P51781, Glutathione S-transferase alpha M14, Sus scrofa

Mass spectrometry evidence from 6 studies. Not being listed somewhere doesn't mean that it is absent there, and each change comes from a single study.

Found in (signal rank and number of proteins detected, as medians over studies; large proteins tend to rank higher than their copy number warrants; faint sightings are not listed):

duodenum  no. 19 of 3500 (1 study)
jejunum  no. 46 of 3500 (1 study)
stomach pylorus  no. 190 of 3000 (1 study)
pancreas  no. 430 of 6900 (1 study)
pancreatic ductal organoids  no. 600 of 8300 (1 study)
ileum  no. 390 of 3300 (1 study)
distal colon  no. 870 of 3200 (1 study)
cecum  no. 970 of 3500 (1 study)
anterior pituitary cells  no. 2000 of 6400 (1 study)
lung  no. 4000 of 6100 (1 study)

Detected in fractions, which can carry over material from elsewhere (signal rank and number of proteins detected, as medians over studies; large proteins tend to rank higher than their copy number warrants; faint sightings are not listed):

liver, microsomes  no. 39 of 240 (1 study)

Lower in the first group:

postnatal day 7 vs adult — liver microsomes of Göttingen minipigs — 1.8x (n=4)
postnatal day 3 vs adult — liver microsomes of Göttingen minipigs — 2.3x (n=4)
postnatal day 1 vs adult — liver microsomes of Göttingen minipigs — 2.5x (n=4)
gestational day 108 vs adult — liver microsomes of Göttingen minipigs — 2.6x (n=4)

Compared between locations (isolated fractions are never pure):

jejunum vs proximal colon — gastrointestinal mucus of adult pig — 1.4x higher (n=3)